# Bos taurus Collagen alpha-1(I) chain (COL1A1) [P02453]

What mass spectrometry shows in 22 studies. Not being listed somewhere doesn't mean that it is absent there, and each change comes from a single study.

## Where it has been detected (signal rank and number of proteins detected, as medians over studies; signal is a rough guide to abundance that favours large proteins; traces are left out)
foodcrust  #1 of 230 (1 study)
long bone  #1 of 90 (1 study)
testis  #24 of 4400 (1 study)
anterior pituitary  #28 of 3800 (1 study)
endometrial epithelial cells  #110 of 1700 (1 study)
rumen epithelium  #190 of 3000 (1 study)
granulosa cells  #240 of 4100 (1 study)
myoblasts  #300 of 4800 (1 study)
arcuate nucleus  #350 of 4300 (1 study)
blood serum  #110 of 400 (1 study)
skeletal muscle  #180 of 940 (1 study)
longissimus thoracis muscle  #160 of 600 (1 study)
cumulus cells  #360 of 2100 (1 study)
milk (Bos mutus with Bos taurus)  #160 of 410 (1 study)
corpus luteum  #500 of 1700 (1 study)
milk  #270 of 410 (1 study)
soft palate epithelial cells (Bos taurus with Foot-and-mouth disease virus)  #700 of 2400 (1 study)

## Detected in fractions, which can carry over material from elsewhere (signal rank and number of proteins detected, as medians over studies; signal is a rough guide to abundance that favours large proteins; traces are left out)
ovarian medulla, decellularized extracellular matrix  #1 of 2200 (1 study)
endometrium, decellularized extracellular matrix  #1 of 1900 (1 study)
ovarian cortex, decellularized extracellular matrix  #1 of 1900 (1 study)
bone, guanidine HCl extract  #1 of 620 (1 study)
oviduct, decellularized extracellular matrix  #2 of 2500 (1 study)
bone, hydroxylamine extract  #1 of 410 (1 study)
bone, hydroxylamine extract of residue  #1 of 290 (1 study)
articular cartilage, culture medium  #19 of 470 (1 study)
blood serum, filter-retained particles  #79 of 1100 (1 study)
uterine fluid, extracellular vesicles  #310 of 2100 (1 study)

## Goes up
culture medium of knee articular cartilage explants from 1-2-week-old calves; dexamethasone vs untreated: 2.1-fold (n=3)
culture medium of knee articular cartilage explants from 1-2-week-old calves; dexamethasone vs none, both after mechanical injury: 1.9-fold (n=3)
culture medium of knee articular cartilage explants from 1-2-week-old calves; dexamethasone vs none, both with injury plus cytokines: 2.8-fold (n=3)
corpus luteum of German Fleckvieh dairy cows; estrous cycle day >18 vs day 13-17 (regression): 3.3-fold (n=8)

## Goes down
culture medium of knee articular cartilage explants from 1-2-week-old calves; TNFα/IL-6/sIL-6R cytokines vs untreated: 2.7-fold (n=3)
culture medium of knee articular cartilage explants from 1-2-week-old calves; injury plus cytokines vs untreated: 1.5-fold (n=3)
small extracellular vesicles isolated by ultracentrifugation from foetal bovine serum; heat inactivation after EV depletion vs no heat inactivation: 3.1-fold (n=3)
small extracellular vesicles isolated by ultracentrifugation from foetal bovine serum; heat inactivation after EV depletion vs heat inactivation before EV depletion: 3.6-fold (n=3)

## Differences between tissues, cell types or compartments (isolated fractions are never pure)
Bos taurus decellularized extracellular matrix; endometrium vs oviduct: 2.2-fold higher (n=10)